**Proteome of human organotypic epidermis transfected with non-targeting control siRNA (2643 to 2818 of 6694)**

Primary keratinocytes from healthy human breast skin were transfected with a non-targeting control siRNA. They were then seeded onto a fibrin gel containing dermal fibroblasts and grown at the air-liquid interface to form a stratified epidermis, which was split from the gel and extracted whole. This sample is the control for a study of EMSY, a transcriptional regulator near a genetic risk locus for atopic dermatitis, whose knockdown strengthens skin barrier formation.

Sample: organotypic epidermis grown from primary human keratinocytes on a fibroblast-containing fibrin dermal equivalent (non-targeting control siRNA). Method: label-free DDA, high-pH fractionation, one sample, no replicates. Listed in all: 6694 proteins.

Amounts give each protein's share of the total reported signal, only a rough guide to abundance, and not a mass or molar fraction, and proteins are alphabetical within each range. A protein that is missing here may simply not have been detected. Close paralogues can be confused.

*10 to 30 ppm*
- ACAA2 – 3-ketoacyl-CoA thiolase, mitochondrial [P42765]
- ACP5 – Tartrate-resistant acid phosphatase type 5 [P13686]
- AGO1 – Protein argonaute-1 [Q9UL18]
- AHCTF1 – Protein ELYS [Q8WYP5]
- AIP – AH receptor-interacting protein [O00170]
- ALDH5A1 – Succinate-semialdehyde dehydrogenase, mitochondrial [P51649]
- ANXA6 – Annexin A6 [P08133]
- ARAP2 – Arf-GAP with Rho-GAP domain, ANK repeat and PH domain-containing protein 2 [Q8WZ64]
- ARHGEF7 – Rho guanine nucleotide exchange factor 7 [Q14155]
- ATAD1 – Outer mitochondrial transmembrane helix translocase [Q8NBU5]
- BAZ1B – Tyrosine-protein kinase BAZ1B [Q9UIG0]
- BPHL – Serine hydrolase BPHL [Q86WA6]
- CALU – Calumenin [O43852]
- CASP6 – Caspase-6 [P55212]
- CAV2 – Caveolin-2 [P51636]
- CAVIN3 – Caveolae-associated protein 3 [Q969G5]
- CDK5 – Cyclin-dependent kinase 5 [Q00535]
- CEBPZ – CCAAT/enhancer-binding protein zeta [Q03701]
- CEPT1 – Choline/ethanolaminephosphotransferase 1 [Q9Y6K0]
- CES1 – Liver carboxylesterase 1 [P23141]
- CIAPIN1 – Anamorsin [Q6FI81]
- CIRBP – Cold-inducible RNA-binding protein [K7ELT6]
- CLPTM1 – Putative lipid scramblase CLPTM1 [O96005]
- CNOT10 – CCR4-NOT transcription complex subunit 10 [Q9H9A5]
- COL18A1 – Collagen alpha-1(XVIII) chain [P39060]
- COMMD1 – COMM domain-containing protein 1 [Q8N668]
- CRIP2 – Cysteine-rich protein 2 [P52943]
- CSPG4 – Chondroitin sulfate proteoglycan 4 [Q6UVK1]
- CXADR – Coxsackievirus and adenovirus receptor [P78310]
- CYFIP2 – Cytoplasmic FMR1-interacting protein 2 [Q96F07]
- D7RF68 – non-specific serine/threonine protein kinase
- DAPP1 – Dual adapter for phosphotyrosine and 3-phosphotyrosine and 3-phosphoinositide [Q9UN19]
- DDX23 – Probable ATP-dependent RNA helicase DDX23 [Q9BUQ8]
- DFFA – DNA fragmentation factor subunit alpha [O00273]
- DHRS3 – Short-chain dehydrogenase/reductase 3 [O75911]
- DNAJA3 – DnaJ homolog subfamily A member 3, mitochondrial [Q96EY1]
- DUSP3 – Dual specificity protein phosphatase 3 [P51452]
- EIF2B2 – Translation initiation factor eIF2B subunit beta [P49770]
- EIF2D – Eukaryotic translation initiation factor 2D [P41214]
- EIF4E – Eukaryotic translation initiation factor 4E [P06730]
- EMC2 – ER membrane protein complex subunit 2 [Q15006]
- EMD – Emerin [P50402]
- EPHA4 – Ephrin type-A receptor 4 [P54764]
- ETFDH – Electron transfer flavoprotein-ubiquinone oxidoreductase, mitochondrial [Q16134]
- EXOSC10 – Exosome complex component 10 [Q01780]
- FASTKD5 – FAST kinase domain-containing protein 5, mitochondrial [Q7L8L6]
- FKBP9 – Peptidyl-prolyl cis-trans isomerase FKBP9 [O95302]
- FOCAD – Focadhesin [Q5VW36]
- FTSJ3 – pre-rRNA 2'-O-ribose RNA methyltransferase FTSJ3 [Q8IY81]
- GATM – Glycine amidinotransferase, mitochondrial [P50440]
- GBA2 – Non-lysosomal glucosylceramidase [Q9HCG7]
- GCLM – Glutamate--cysteine ligase regulatory subunit [P48507]
- GNAI1 – Guanine nucleotide-binding protein G(i) subunit alpha-1 [P63096]
- GPX4 – Phospholipid hydroperoxide glutathione peroxidase GPX4 [P36969]
- H1-10 – Histone H1.10 [Q92522]
- H1-3 – Histone H1.3 [P16402]
- H1-5 – Histone H1.5 [P16401]
- HDAC1 – Histone deacetylase 1 [Q13547]
- HDAC6 – Protein deacetylase HDAC6 [Q9UBN7]
- HEATR5A – HEAT repeat-containing protein 5A [Q86XA9]
- HEL-176 – Epididymis luminal protein 176 [V9HVZ7]
- HSPA14 – Heat shock 70 kDa protein 14 [Q0VDF9]
- IKBKG – NF-kappa-B essential modulator [Q9Y6K9]
- ITCH – E3 ubiquitin-protein ligase Itchy homolog [Q96J02]
- ITFG1 – T-cell immunomodulatory protein [Q8TB96]
- ITPKC – Inositol-trisphosphate 3-kinase C [Q96DU7]
- JPT2 – Jupiter microtubule associated homolog 2 [Q9H910]
- KEAP1 – Kelch-like ECH-associated protein 1 [Q14145]
- KIAA0415 – KIAA0415 gene product [A4D1Z4]
- KIAA0513 – Uncharacterized protein KIAA0513 [O60268]
- KRT18 – Keratin, type I cytoskeletal 18 [P05783]
- L2HGDH – L-2-hydroxyglutarate dehydrogenase, mitochondrial [Q9H9P8]
- LBR – Delta(14)-sterol reductase LBR [Q14739]
- LRATD1 – Protein LRATD1 [Q96KN4]
- LRRC8E – Volume-regulated anion channel subunit LRRC8E [Q6NSJ5]
- LYPD5 – Ly6/PLAUR domain-containing protein 5 [Q6UWN5]
- LYPLAL1 – Lysophospholipase-like protein 1 [Q5VWZ2]
- M6PR – Cation-dependent mannose-6-phosphate receptor [P20645]
- MAGT1 – Dolichyl-diphosphooligosaccharide--protein glycosyltransferase subunit MAGT1 [Q9H0U3]
- MAP2K1 – Dual specificity mitogen-activated protein kinase kinase 1 [Q02750]
- MAP4K5 – Mitogen-activated protein kinase kinase kinase kinase 5 [Q9Y4K4]
- MAPKAPK2 – MAP kinase-activated protein kinase 2 [P49137]
- MCCC1 – Methylcrotonoyl-CoA carboxylase subunit alpha, mitochondrial [Q96RQ3]
- MED23 – Mediator of RNA polymerase II transcription subunit 23 [Q9ULK4]
- MFSD6 – Major facilitator superfamily domain-containing protein 6 [Q6ZSS7]
- MICU1 – Calcium uptake protein 1, mitochondrial [Q9BPX6]
- MINDY1 – Ubiquitin carboxyl-terminal hydrolase MINDY-1 [Q8N5J2]
- MMAB – Corrinoid adenosyltransferase MMAB [Q96EY8]
- MMP9 – Matrix metalloproteinase-9 [P14780]
- MRPL1 – Large ribosomal subunit protein uL1m [Q9BYD6]
- MRPL39 – Large ribosomal subunit protein mL39 [Q9NYK5]
- MRPS2 – Small ribosomal subunit protein uS2m [Q9Y399]
- MRPS25 – Small ribosomal subunit protein mS25 [P82663]
- MVB12A – Multivesicular body subunit 12A [Q96EY5]
- NDUFS4 – NADH dehydrogenase [ubiquinone] iron-sulfur protein 4, mitochondrial [O43181]
- NECTIN4 – Nectin-4 [Q96NY8]
- NEDD4 – E3 ubiquitin-protein ligase NEDD4 [P46934]
- NHSL1 – NHS-like protein 1 [Q5SYE7]
- NISCH – Nischarin [Q9Y2I1]
- NOSIP – Nitric oxide synthase-interacting protein [Q9Y314]
- NPTN – Neuroplastin [Q9Y639]
- NUMB – Protein numb homolog [P49757]
- NUP214 – Nuclear pore complex protein Nup214 [P35658]
- OTUB2 – Ubiquitin thioesterase OTUB2 [Q96DC9]
- PALMD – Palmdelphin [Q9NP74]
- PCYT2 – Ethanolamine-phosphate cytidylyltransferase [Q99447]
- PDLIM2 – PDZ and LIM domain protein 2 [Q96JY6]
- PFDN5 – Prefoldin subunit 5 [Q99471]
- PGLYRP4 – Peptidoglycan recognition protein 4 [Q96LB8]
- PHKB – Phosphorylase b kinase regulatory subunit beta [Q93100]
- PIK3C2A – Phosphatidylinositol 4-phosphate 3-kinase C2 domain-containing subunit alpha [O00443]
- PLEKHM1 – Pleckstrin homology domain-containing family M member 1 [Q9Y4G2]
- PLXDC2 – Plexin domain-containing protein 2 [Q6UX71]
- POLDIP3 – Polymerase delta-interacting protein 3 [Q9BY77]
- POLR1C – DNA-directed RNA polymerases I and III subunit RPAC1 [O15160]
- PPIG – Peptidyl-prolyl cis-trans isomerase [Q2NKQ6]
- PPOX – Protoporphyrinogen oxidase [P50336]
- PPP2R5A – Serine/threonine-protein phosphatase 2A 56 kDa regulatory subunit alpha isoform [Q15172]
- PPP6R2 – Serine/threonine-protein phosphatase 6 regulatory subunit 2 [O75170]
- PTPN13 – Tyrosine-protein phosphatase non-receptor type 13 [Q12923]
- PTPN6 – Tyrosine-protein phosphatase non-receptor type 6 [P29350]
- PTPRK – Receptor-type tyrosine-protein phosphatase kappa [Q15262]
- RAB7B – Ras-related protein Rab-7b [Q96AH8]
- RALB – Ras-related protein Ral-B [P11234]
- RARS2 – Probable arginine--tRNA ligase, mitochondrial [Q5T160]
- REPS1 – RalBP1-associated Eps domain-containing protein 1 [Q96D71]
- RER1 – Protein RER1 [O15258]
- RIMOC1 – RAB7A-interacting MON1-CCZ1 complex subunit 1 [A6NDU8]
- RINT1 – RAD50-interacting protein 1 [Q6NUQ1]
- RIPK1 – Receptor-interacting serine/threonine-protein kinase 1 [Q13546]
- RMDN1 – Regulator of microtubule dynamics protein 1 [Q96DB5]
- RMDN3 – Regulator of microtubule dynamics protein 3 [Q96TC7]
- RNF123 – E3 ubiquitin-protein ligase RNF123 [Q5XPI4]
- RPF2 – Ribosome production factor 2 homolog [Q9H7B2]
- SCOC – Short coiled-coil protein [Q9UIL1]
- SETD3 – Actin-histidine N-methyltransferase [Q86TU7]
- SHC1 – SHC-transforming protein 1 [P29353]
- SLC30A7 – Zinc transporter 7 [Q8NEW0]
- SLC39A7 – Zinc transporter SLC39A7 [Q92504]
- SLC5A1 – Sodium/glucose cotransporter 1 [P13866]
- Smad2 – Mothers against decapentaplegic homolog 2 [Q62432]
- SNAP29 – Synaptosomal-associated protein 29 [O95721]
- SNRPG – Small nuclear ribonucleoprotein G [P62308]
- SNW1 – SNW domain-containing protein 1 [Q13573]
- SNX27 – Sorting nexin-27 [Q96L92]
- SPTLC3 – Serine palmitoyltransferase 3 [Q9NUV7]
- SRP19 – Signal recognition particle 19 kDa protein [P09132]
- STX4 – Syntaxin-4 [Q12846]
- TACO1 – Translational activator of cytochrome c oxidase 1 [Q9BSH4]
- TARS2 – Threonine--tRNA ligase, mitochondrial [Q9BW92]
- TATDN1 – Deoxyribonuclease TATDN1 [Q6P1N9]
- TBC1D10A – TBC1 domain family member 10A [Q9BXI6]
- THEM6 – Protein THEM6 [Q8WUY1]
- TIMP1 – Metalloproteinase inhibitor 1 [P01033]
- TMEM126A – Transmembrane protein 126A [Q9H061]
- TMEM40 – Transmembrane protein 40 [Q8WWA1]
- TPBG – Trophoblast glycoprotein [Q13641]
- TRA2A – Transformer-2 protein homolog alpha [Q13595]
- TRAPPC6B – Trafficking protein particle complex subunit 6B [Q86SZ2]
- TRIM26 – Tripartite motif-containing protein 26 [Q7YR34]
- TTC7A – Tetratricopeptide repeat protein 7A [Q9ULT0]
- TUBGCP2 – Gamma-tubulin complex component 2 [Q9BSJ2]
- TXN2 – Thioredoxin, mitochondrial [Q99757]
- UBAP1 – Ubiquitin-associated protein 1 [Q9NZ09]
- UBE2G1 – Ubiquitin-conjugating enzyme E2 G1 [P62253]
- UBE2H – Ubiquitin-conjugating enzyme E2 H [P62256]
- UBTF – Nucleolar transcription factor 1 [P17480]
- UPF2 – Regulator of nonsense transcripts 2 [Q9HAU5]
- UQCRFS1 – Cytochrome b-c1 complex subunit Rieske, mitochondrial [P47985]
- UTP4 – U3 small nucleolar RNA-associated protein 4 homolog [Q969X6]
- VAV2 – Guanine nucleotide exchange factor VAV2 [P52735]
- VIRMA – Protein virilizer homolog [Q69YN4]
- WASL – Actin nucleation-promoting factor WASL [O00401]
- WDR59 – GATOR2 complex protein WDR59 [Q6PJI9]
- YIPF3 – Protein YIPF3 [Q9GZM5]
- ZC3H15 – Zinc finger CCCH domain-containing protein 15 [Q8WU90]